## Phosphatidylinositol species in mouse NIH-3T3 fibroblasts after 6 hours of valinomycin versus vehicle

Mouse NIH-3T3 fibroblasts were exposed for 6 hours to valinomycin, a potassium ionophore that collapses the mitochondrial membrane potential and triggers cell death, or to DMSO vehicle. Phosphatidylinositol (PI) molecular species were quantified by targeted LC-MS/MS to follow remodelling of PI acyl chains under stress.

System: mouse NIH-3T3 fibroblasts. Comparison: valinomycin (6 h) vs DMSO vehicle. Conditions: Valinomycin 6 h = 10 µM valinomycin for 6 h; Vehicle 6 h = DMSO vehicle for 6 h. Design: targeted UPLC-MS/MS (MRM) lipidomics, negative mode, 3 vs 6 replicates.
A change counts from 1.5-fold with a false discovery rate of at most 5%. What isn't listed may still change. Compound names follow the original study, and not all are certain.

Of 12 compounds tested, 7 were higher and 2 lower in “Valinomycin 6 h” than in “Vehicle 6 h”.

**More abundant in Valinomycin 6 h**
Name	Factor	Consistent replicates
PI 16:0_18:1	8.4x	3/3
PI 16:0_20:3	3x	3/3
PI 18:0_22:6	2.8x	3/3
PI 18:0_22:5	2.5x	3/3
PI 16:1_18:1	2.5x	3/3
PI 18:0_20:3	2.1x	3/3
PI 18:1_18:1	1.7x	3/3

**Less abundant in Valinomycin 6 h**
Name	Factor	Consistent replicates
PI 18:1_20:4	3.1x	3/3
PI 18:1_20:5	2.8x	3/3

Valinomycin raises monounsaturated species such as PI 16:0_18:1, PI 16:1_18:1 and PI 18:1_18:1 together with several polyunsaturated ones (22:6, 22:5, 20:3), while the 18:1-containing arachidonoyl and eicosapentaenoyl species fall. Because values are shares of the measured PI pool, the rises partly mirror losses elsewhere in the panel.